PER35, Peroxidase 35, Arabidopsis thaliana

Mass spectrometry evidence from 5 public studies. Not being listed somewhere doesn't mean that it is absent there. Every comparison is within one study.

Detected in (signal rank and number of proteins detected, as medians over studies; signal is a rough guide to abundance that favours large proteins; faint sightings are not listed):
root	no. 1100 of 6600 (3 studies, 46 to 3900)

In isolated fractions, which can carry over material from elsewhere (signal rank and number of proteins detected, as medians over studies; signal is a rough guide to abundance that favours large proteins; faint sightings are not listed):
root, plasma membrane	no. 1100 of 4800 (1 study)

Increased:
seeds of Arabidopsis thaliana accession Col-0; imbibed (48 h) vs after-ripened seeds, monosomal fraction: quantified only in Col IM mono (n=3)